== Macaca fascicularis SLC17A6 (Solute carrier family 17 member 6) ==

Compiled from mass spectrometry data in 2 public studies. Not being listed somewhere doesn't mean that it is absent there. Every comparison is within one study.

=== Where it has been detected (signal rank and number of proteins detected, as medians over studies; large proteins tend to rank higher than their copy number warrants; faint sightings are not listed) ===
cerebral cortex	no. 1600 of 5300 (1 study)
spinal cord	no. 1600 of 5200 (1 study)

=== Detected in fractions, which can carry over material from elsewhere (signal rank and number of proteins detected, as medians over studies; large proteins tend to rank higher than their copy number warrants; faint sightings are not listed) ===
cerebral cortex, synaptosomes	no. 900 of 7900 (1 study)